## Global transcriptional regulator CodY (codY) in Staphylococcus aureus [Q2FZ27]

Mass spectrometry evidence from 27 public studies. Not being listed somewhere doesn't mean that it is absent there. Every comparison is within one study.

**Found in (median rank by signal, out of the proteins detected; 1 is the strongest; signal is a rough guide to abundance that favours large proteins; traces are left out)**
cultured cells | #100 of 1300 (21 studies, middle half 90 to 140)

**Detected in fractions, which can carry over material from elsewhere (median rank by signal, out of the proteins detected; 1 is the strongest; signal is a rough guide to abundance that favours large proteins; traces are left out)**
cultured cells, cytoplasm | #130 of 730 (1 study)
cultured cells, cell surface | #120 of 540 (2 studies, 110 to 130)
cultured cells, insoluble fraction | #130 of 600 (1 study)
cultured cells, culture medium | #130 of 550 (4 studies, 64 to 160)

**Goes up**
A549 cell infection environment vs TSB medium, in ciprofloxacin-resistant Staphylococcus aureus (strain NCTC 8325 background): 1.7× (n=3)
16 h vs 3 h of growth, in cells of Staphylococcus aureus USA300 LAC grown in TSB: 2.1× (n=4)
16 h vs 3 h of growth, in secreted proteins from Staphylococcus aureus USA300 LAC cultures grown in TSB: 2.4× (n=4)
growth on bovine serum vs growth on BHI, in Staphylococcus aureus JE2 (MRSA) cultures grown on agar: 1.6× (n=5)
growth in milk vs growth on BHI, in Staphylococcus aureus JE2 (MRSA) cultures grown on agar: 1.7× (n=5)

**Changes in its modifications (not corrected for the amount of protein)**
S180 phosphorylation (Q2FZ27): acidic pH 5.5 vs pH 7.4, wild type, in Staphylococcus aureus NCTC 8325 cells: 3.3× lower (n=4)